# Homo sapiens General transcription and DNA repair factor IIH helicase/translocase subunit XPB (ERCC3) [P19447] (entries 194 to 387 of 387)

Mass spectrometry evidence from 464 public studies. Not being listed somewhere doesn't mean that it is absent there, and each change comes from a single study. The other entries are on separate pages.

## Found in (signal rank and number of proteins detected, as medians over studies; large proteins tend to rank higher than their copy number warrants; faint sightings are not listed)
Huh7 cells  #3800 of 7400 (9 studies, middle half 2600 to 4800)
lung  #4400 of 9800 (2 studies, 4200 to 4600)
MV4-11 cells  #3700 of 7000 (4 studies, 3600 to 3900)
UT-7 cells  #3400 of 5900 (1 study)
SW480 cells  #3700 of 6900 (7 studies, 3100 to 4300)
Merkel cell carcinoma xenograft tumor (Homo sapiens with Mus musculus)  #4600 of 11000 (1 study)
MEG-01 cells  #3800 of 7300 (2 studies, 3400 to 4200)
THP-1 macrophages  #3600 of 6300 (2 studies, 3400 to 3700)
HT-29 cells  #4300 of 9100 (3 studies, 3300 to 4600)
iPSC-derived cardiomyocytes  #4100 of 8500 (2 studies, 3500 to 4800)
GP2d cells  #3500 of 6200 (1 study)
bone marrow mesenchymal stem cells  #3800 of 7100 (1 study)
NB4 cells  #3500 of 6000 (1 study)
placenta barrier model  #3800 of 7000 (1 study)
lymphoma cell lines  #4300 of 9100 (1 study)
Huh7 cells (Homo sapiens with MERS coronavirus)  #3800 of 6900 (1 study)
PC-3 cells  #3800 of 7200 (6 studies, 2500 to 5000)
HCT-15 cells  #3300 of 5400 (1 study)
iPSC-derived cardiac cells  #3800 of 6800 (1 study)
SCaBER cells  #3300 of 5400 (1 study)
DLD-1 cells  #4300 of 8900 (3 studies, 2400 to 4400)
CD4+ T cells  #4000 of 7700 (2 studies, 3700 to 4400)
iPSC-derived cardioids  #3100 of 4600 (1 study)
HEL92.1.7 cells  #3500 of 5800 (1 study)
dermal fibroblasts  #3700 of 6400 (3 studies, 3000 to 5100)
umbilical vein endothelial cells  #3700 of 6500 (1 study)
HFFF2 cells  #3800 of 6700 (1 study)
tumor  #3700 of 6200 (1 study)
skin tumor  #3800 of 6500 (1 study)
RCC4 cells  #3700 of 6300 (1 study)
induced pluripotent stem cells  #4100 of 7800 (11 studies, middle half 3800 to 4400)
SaOS-2 cells  #3900 of 7000 (1 study)
NCI-H2030 cells  #3500 of 5600 (2 studies, 3200 to 3900)
THP-1 cells  #3700 of 6100 (4 studies, 2600 to 4000)
JeKo-1 cells  #3500 of 5500 (1 study)
Ishikawa cells  #3900 of 6800 (1 study)
naive T cells  #3500 of 5400 (1 study)
mobilized peripheral blood CD34+ cells  #4400 of 8300 (1 study)
PLB-985 cells  #3700 of 5900 (1 study)
KM12C cells  #4000 of 6800 (1 study)
mesenchymal stem cells  #4000 of 6900 (2 studies, 3600 to 4400)
exocrine pancreas  #4000 of 6700 (1 study)
cardiac endothelial cells  #4400 of 8400 (1 study)
CD8+ CAR-T cells  #3900 of 6400 (1 study)
IMR-90 cells  #4200 of 7500 (1 study)
KM12SM cells  #4000 of 6700 (1 study)
EOL-1 cells  #3700 of 5900 (1 study)
dermal microvascular endothelial cells  #4000 of 6700 (2 studies, 3700 to 4300)
ME-1 cells  #3700 of 5800 (1 study)
EGI-1 cells  #3700 of 5800 (1 study)
OCI-AML2 cells  #3500 of 5200 (2 studies, 2900 to 4200)
AML cells  #3800 of 6000 (3 studies, 1500 to 4400)
MM6 cells  #3800 of 5900 (1 study)
MRC-5 cells (Homo sapiens with Simian adenovirus Y25 with Severe acute respiratory syndrome coronavirus 2)  #3800 of 5900 (1 study)
DU145 cells  #3800 of 6000 (1 study)
H441 cells  #4300 of 7700 (2 studies, 3700 to 5000)
breast  #3800 of 5900 (1 study)
prostate cancer cells  #4800 of 9600 (1 study)
MRC-5 cells  #3800 of 5900 (1 study)
colorectal cancer organoids  #3900 of 6200 (1 study)
BLM cells  #4400 of 7700 (1 study)
AC16 cells  #4000 of 6500 (2 studies, 3800 to 4100)
A549 cells  #4300 of 7500 (13 studies, middle half 3900 to 5000)
fibroblasts (Homo sapiens with human cytomegalovirus)  #4000 of 6600 (1 study)
hepatocytes  #3600 of 5200 (1 study)
cancer cell lines  #4200 of 6900 (2 studies, 3800 to 4600)
KG-1a cells  #3900 of 6000 (1 study)
Ewing sarcoma xenograft tumors (Homo sapiens with Mus musculus)  #3700 of 5600 (1 study)
organotypic epidermis  #4100 of 6700 (1 study)
A431 cells  #4500 of 8000 (2 studies, 4400 to 4600)
skin  #3700 of 5400 (1 study)
SIG-M5 cells  #3900 of 5800 (1 study)
T-REx-293 cells  #4300 of 7100 (2 studies, 3600 to 4900)
lung endothelial cells  #4700 of 8500 (1 study)
pancreatic cancer cells  #4000 of 6300 (3 studies, 2600 to 4000)
iPSC-derived astrocytes (Homo sapiens with JC polyomavirus)  #4500 of 7600 (1 study)
liver sinusoidal endothelial cells  #4300 of 6800 (1 study)
SKOV3-IP1 cells  #4100 of 6300 (1 study)
cerebral organoids  #4500 of 7700 (2 studies, 4400 to 4600)
SET-2 cells  #4000 of 5900 (1 study)
SW1990 cells  #4300 of 7000 (1 study)
iPSC-derived neurons  #4700 of 8200 (2 studies, 4100 to 5300)
HMy2.C1R cells  #4600 of 7700 (1 study)
pancreatic islets  #4300 of 6900 (1 study)
22Rv1 cells  #4300 of 6700 (3 studies, 1900 to 4400)
leukemic stem/progenitor cells  #4600 of 7800 (1 study)
SD-1 cells  #4000 of 5700 (1 study)
SEM cells  #4700 of 8100 (1 study)
SK-MEL-147 cells  #4700 of 8000 (1 study)
granulosa cells  #4000 of 5700 (1 study)
Mono-Mac-6 cells  #4100 of 6000 (1 study)
MelJuSo cells  #4300 of 6700 (1 study)
kidney endothelial cells  #4900 of 8500 (1 study)
HEK293 Flp-In cells  #4900 of 8400 (1 study)
cholangiocytes  #4600 of 7500 (1 study)
pancreatic neuroendocrine neoplasm  #4400 of 7000 (1 study)
retinal pigment epithelium  #4500 of 7100 (1 study)
iPSC-derived dopaminergic neurons  #5000 of 8800 (1 study)
brain endothelial cells  #4900 of 8500 (1 study)
synovial membrane  #4500 of 7000 (1 study)
MD55A3 cells  #4700 of 7700 (1 study)
iPSC-derived retinal pigment epithelium  #4700 of 7600 (1 study)
OPM-2 cells  #4900 of 8100 (1 study)
iPSC-derived neuronal cells  #4800 of 7600 (1 study)
microglia  #4700 of 7200 (1 study)
endothelial colony forming cells  #5000 of 8300 (1 study)
NCI-H1975 cells  #4900 of 7900 (1 study)
aortic endothelial cells  #5100 of 8600 (1 study)
Huh7 cells (Homo sapiens with SARS coronavirus)  #4500 of 6500 (1 study)
A549-hACE2 cells (Homo sapiens with Severe acute respiratory syndrome coronavirus 2)  #4600 of 6700 (1 study)
skin fibroblasts  #4800 of 7300 (2 studies, 3700 to 6000)
colorectal tumor  #5100 of 8000 (2 studies, 4100 to 6100)
LS1034 cells  #5000 of 7900 (1 study)
ovarian tumor  #5200 of 8100 (2 studies, 5100 to 5300)
blood outgrowth endothelial cells  #5300 of 8300 (1 study)
liver endothelial cells  #5500 of 8400 (1 study)
induced neurons  #5200 of 7600 (3 studies, 3700 to 5300)
LP-1 cells  #5400 of 8100 (1 study)
medulloblastoma  #5700 of 8200 (1 study)
medulloblastoma tumor  #5700 of 8300 (1 study)

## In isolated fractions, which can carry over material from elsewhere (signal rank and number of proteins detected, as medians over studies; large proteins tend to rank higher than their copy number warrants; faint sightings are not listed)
PC-3 cells, membranes  #830 of 4600 (1 study)
HEK293 cells, chromatin  #930 of 4500 (1 study)
Huh7 cells, nucleus  #930 of 4200 (1 study)
RPE1 cells, chromatin  #1100 of 4600 (1 study)
fibroblasts, nucleus (Homo sapiens with Murine respirovirus)  #1700 of 6600 (1 study)
fibroblasts, nucleus  #1800 of 6600 (1 study)

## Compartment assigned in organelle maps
nucleus  U2OS cells, NCI-H1568 cells, NCI-H1975 cells, NCI-H2009 cells, NCI-H727 cells, Flp-In 293 cells, SGBS preadipocytes, iNeurons, CFBE41o- cells

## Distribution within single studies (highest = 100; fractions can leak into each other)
RKO cells 100, induced pluripotent stem cells 23, HT-29 cells 16
SU.86.86 cells 100, KYSE-270 cells 86, COR-L24 cells 36, TT cells 36
Hep3B cells 100, HepG2 cells 83, PH5CH hepatocytes 75, PLC/PRF/5 cells 73, down to SNU-387 cells 31
AsPC-1 cells 100, Panc 10.05 cells 50, PANC-1 cells 37, MIA PaCa-2 cells 29, down to HPAC cells 12
K562 cells 100, RKO cells 81, HEK293 cells 52, HepG2 cells 33, down to A549 cells 12
Hep3B cells 100, HepG2 cells 83, PH5CH cells 74, PLC/PRF/5 cells 73, down to SNU-387 cells 31
fractions of HEK293T cells: whole 100, microsomes 72, REEP5-positive ER membrane vesicles 40

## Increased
human ASC/TERT1 adipose-derived mesenchymal stem cells carrying an empty vector | osteogenic induction for 14 days vs growth medium (day 0), mock control cells | 1.5x (n=3)
surgically resected breast tissue from patients with triple-negative breast cancer | triple-negative breast tumor vs matched adjacent non-tumor tissue | 2.1x (n=9)
crude chromatin fraction of human HEK293 cells | heat shock vs control | 2.7x (n=3)
crude chromatin fraction of human HEK293 cells | heat shock followed by recovery vs control | 2.5x (n=3)
human iPSC-derived (KOLF2.1J) neurons differentiated for 21 days | HSV-1 (MOI 1, 5 days) vs mock infection | 1.6x (n=3)
PMA-differentiated human THP-1 macrophages | MVA infection (12 h) vs mock-infected (12 h) | 1.4x (n=2)
PMA-differentiated human THP-1 macrophages | MVA infection with cytosine arabinoside (12 h) vs mock-infected (12 h) | 1.4x (n=2)
human U251 glioblastoma cells under continuous temozolomide treatment | temozolomide for 6 days vs untreated | 1.5x (n=5)

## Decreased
human 22Rv1 prostate cancer cells | PeS-9 (4 µM, 48 h) vs DMSO vehicle | 1.8x (n=3)
primary human brain astrocytes cultured from healthy cortical tissue | SARS-CoV-2 infection vs mock | 1.3x (n=3)
primary B cells isolated from human peripheral blood and cultured | EBV infection (7 days) vs uninfected | 1.4x (n=3)
primary B cells isolated from human peripheral blood and cultured | EBV infection (14 days) vs uninfected | 1.3x (n=3)
primary normal human bronchial epithelial cells (NHBE) grown in culture | SARS-CoV-2 infection vs mock, both vehicle-treated | 2x (n=6)
10-week cortical organoids differentiated from human induced pluripotent stem cells vs human induced pluripotent stem cells (UCLiOO017-A-1 line) | cortical organoids (IDMA medium) vs undifferentiated iPSCs | 2.8x (n=3)
human HEK293T cells | MARCHF6 knockout vs non-targeting control | 1.3x (n=3)
proliferative early-passage human IMR90 lung fibroblasts | Inflachromene (5 days) vs untreated | 1.7x (n=3)
H9 human embryonic stem cells differentiating into induced neurons by NGN2 induction | day 1 vs day 0 of neuronal differentiation | 1.5x (n=2)
H9 human embryonic stem cells differentiating into induced neurons by NGN2 induction | day 2 vs day 0 of neuronal differentiation | 1.5x (n=2)
H9 human embryonic stem cells differentiating into induced neurons by NGN2 induction | day 4 vs day 0 of neuronal differentiation | 1.3x (n=2)
H9 human embryonic stem cells differentiating into induced neurons by NGN2 induction | day 8 vs day 0 of neuronal differentiation | 2.1x (n=2); this study has 2 more such comparisons
human KOLF2.1J iPSCs differentiated into neurons in culture | day 7 of neuronal differentiation vs undifferentiated iPSCs | 1.5x (n=5)
human KOLF2.1J iPSCs differentiated into neurons in culture | day 10 of neuronal differentiation vs undifferentiated iPSCs | 1.8x (n=5)
human KOLF2.1J iPSCs differentiated into neurons in culture | day 14 of neuronal differentiation vs undifferentiated iPSCs | 2x (n=5)
human KOLF2.1J iPSCs differentiated into neurons in culture | day 21 of neuronal differentiation vs undifferentiated iPSCs | 1.5x (n=5)
human KOLF2.1J iPSCs differentiated into neurons in culture | day 28 of neuronal differentiation vs undifferentiated iPSCs | 2.4x (n=5)
NP-40-soluble proteins of human K562 cells | heat shock (1 h recovery) vs mock shock | 1.4x (n=3)
lysosomes isolated by Lyso-IP from human K562 CRISPRi cells (total lysosomal extract) | ATP6V1E1 knockdown vs non-targeting control | 1.7x (n=3)
human LNCaP cells grown in charcoal-stripped serum medium | 10 nM R1881 vs ethanol vehicle | 1.5x (n=3)
laser-microdissected cells from FFPE lymph node tissue of a patient with composite lymphoma | classical Hodgkin lymphoma cells vs germinal centre B cells | 4.4x (n=4, technical repeats)
laser-microdissected cells from FFPE lymph node tissue of a patient with composite lymphoma | classical Hodgkin lymphoma cells vs small lymphocytic lymphoma cells | 3.4x (n=4, technical repeats)
human MDA-MB-231 breast cancer cells | palbociclib (7 days) vs DMSO, in serum-containing medium | 1.3x (n=2)
human MM1.S multiple myeloma cells | dexamethasone plus spironolactone 10 µM vs solvent control | 3.5x (n=4)
human ReNcell neural stem cells differentiated into neurons | day 8 vs day 0 of neuronal induction, 2D culture | 1.5x (n=2)
human ReNcell neural stem cells differentiated into neurons | day 18 vs day 0 of neuronal induction, 2D culture | 1.4x (n=2)
human SUM159 breast cancer cells | MZ1-resistant vs parental | 1.7x (n=4)
tissue-engineered human veins | reconditioning with whole blood vs decellularized | 1.6x (n=15)

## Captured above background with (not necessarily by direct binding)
immunoprecipitates from human chronic lymphocytic leukemia cells vs immunoprecipitates from human B-cell lysates | TCL1A antibody pull-down vs IgG isotype control | quantified only in CLL TCL1A IP (n=3)
GFP-Trap pull-downs from doxycycline-induced human cells expressing GFP-tagged proteins | GFP-XPA wild type pull-down vs GFP alone, after UV-C | quantified only in XPA WT UV (n=4)
streptavidin bead pull-downs from lysates of differentiated human KM571 muscle cells | LNA phosphorothioate SSO pull-down vs beads alone | quantified only in LNA SSO (n=3)
anti-HA pull-downs from formaldehyde-crosslinked human HAP1 cells | SRBD1-HA pull-down vs parental cells without HA tag | 3.4x (n=4)
pull-downs with recombinant AMP-Rlig1 from lysates of human HEK293 Rlig1-knockout cells vs pull-downs with beads alone from lysates of human HEK293 Rlig1-knockout cells | AMP-Rlig1 pull-down vs bead control, unstressed cells | quantified only in AMP-Rlig1 (n=3)
pull-downs with recombinant K57A-Rlig1 from lysates of human HEK293 Rlig1-knockout cells vs pull-downs with beads alone from lysates of human HEK293 Rlig1-knockout cells | K57A-Rlig1 pull-down vs bead control, unstressed cells | quantified only in K57A-Rlig1 (n=3)
anti-GFP pull-downs from human HEK293T cells transiently expressing GFP-fusion proteins | GFP-TRIB2 pull-down vs GFP alone | 3.4x (n=3)
anti-GFP pull-downs from human K562 cells | GFP-USP7 pull-down vs GFP alone | 2.3x (n=3)
streptavidin pull-downs with biotinylated monobodies from human K562 cell lysate | AS25 monobody pull-down vs HA4 Y87A control monobody pull-down | 2.5x (n=3)
anti-GFP pull-downs from human MDA-MB-231 breast cancer cells stably expressing GFP or GFP-PRICKLE1 | GFP-PRICKLE1 pull-down vs GFP alone | quantified only in GFP-PRICKLE1 (n=2)
anti-EdU/streptavidin pull-downs of repaired chromatin from hTert-immortalised human skin fibroblasts | UVC-irradiated EdU-labelled vs non-irradiated EdU-labelled | 3.7x (n=3)
GFP-UVSSA pull-downs from chromatin-enriched fractions of human U2OS UVSSA-knockout cells expressing GFP-UVSSA vs GFP-Trap pull-downs from chromatin-enriched fractions of human U2OS cells with blocked beads | GFP-UVSSA pull-down vs blocked beads, after UV | 2x (n=4)
streptavidin pull-downs from human U2OS cell lines stably expressing TurboID constructs | TurboID-PML wild type vs TurboID alone | quantified only in PML WT (n=3)
streptavidin pull-downs from human U2OS cell lines stably expressing TurboID constructs | TurboID-PML 3MAS mutant vs TurboID alone | quantified only in PML 3MAS (n=3)
anti-GFP pull-downs from human U2OS (FRT) XPC-knockout cells expressing GFP-tagged proteins | XPC-GFP pull-down vs GFP-NLS pull-down, both UV-C irradiated | 83x (n=4)
streptavidin pull-downs from human U2OS Flp-In T-REx cells expressing TurboID fusions, induced with tetracycline for 24 h | TurboID-TAp53β pull-down vs TurboID alone | 3.4x (n=3)
streptavidin pull-downs from human U2OS Flp-In T-REx cells expressing TurboID fusions, induced with tetracycline for 24 h | TurboID-Δ133p53α pull-down vs TurboID alone | 2.8x (n=3)
streptavidin pull-downs from human U2OS Flp-In T-REx cells expressing TurboID fusions, induced with tetracycline for 24 h | TurboID-Δ133p53β pull-down vs TurboID alone | 2x (n=3)

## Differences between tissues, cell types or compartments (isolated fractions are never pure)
Homo sapiens CD4+ T cells | nucleus vs cytosol, resting cells | 3.2x higher (n=3)
Homo sapiens HEK293F cells | nuclear fraction vs cytoplasmic fraction | 7x higher (n=4)
Homo sapiens | RKO cells vs iPSCs | 4.3x higher (n=3)

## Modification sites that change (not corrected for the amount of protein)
K171 acetylation (P19447): human HAP1 cells | MS-275 (3 µM, 24 h) vs untreated | 1.5x higher (n=3)
K526 acetylation (P19447): human HAP1 cells | HDAC3 knockout with catalytically inactive HDAC3 vs wild type | 1.4x higher (n=3)
Y758 tyrosine phosphorylation (P19447): human DOHH2 B-cell lymphoma cells | CSK inhibitor (120 min) vs DMSO | 3.2x lower (n=3)